== CAVIN1 (Caveolae associated protein 1), Macaca mulatta ==

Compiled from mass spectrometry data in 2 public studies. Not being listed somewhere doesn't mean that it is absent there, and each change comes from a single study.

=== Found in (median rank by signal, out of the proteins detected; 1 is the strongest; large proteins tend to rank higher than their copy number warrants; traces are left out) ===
lung; no. 29 of 6200 (1 study)
aortic arch; no. 75 of 4800 (1 study)
cecum; no. 110 of 6500 (1 study)
femoral vein; no. 82 of 3300 (1 study)
femoral artery; no. 87 of 3500 (1 study)
skin of back; no. 140 of 5300 (1 study)
ileocecum; no. 140 of 5300 (1 study)
thyroid gland; no. 160 of 5000 (1 study)
stomach; no. 240 of 6600 (1 study)
ovary; no. 210 of 4400 (1 study)
duodenum; no. 310 of 5900 (1 study)
heart; no. 270 of 3300 (1 study)
facial skin; no. 300 of 3400 (1 study)
thymus; no. 480 of 6800 (1 study)
skeletal muscle; no. 470 of 2000 (1 study)
kidney; no. 1500 of 5900 (1 study)
adrenal gland; no. 1700 of 7100 (1 study)
pancreas; no. 1700 of 5300 (1 study)
pituitary gland; no. 2300 of 7200 (1 study)
liver; no. 2200 of 4900 (1 study)
frontal pole; no. 2600 of 6000 (1 study)
hypothalamus; no. 3100 of 6100 (1 study)
supramarginal gyrus; no. 3200 of 6200 (1 study)
superior temporal gyrus; no. 3300 of 6000 (1 study)

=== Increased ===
albumin-depleted amniotic fluid from pregnant rhesus macaques | gestation day 110 vs day 85 | 3.3x (n=7)
albumin-depleted amniotic fluid from pregnant rhesus macaques | gestation day 135 vs day 85 | 3.2x (n=7)
ovary of female rhesus macaques | elderly (23-27 years) vs juvenile (3 years) | 2.3x (n=4)
supramarginal gyrus of the brain of female rhesus macaques | elderly (23-27 years) vs juvenile (3 years) | 1.5x (n=4)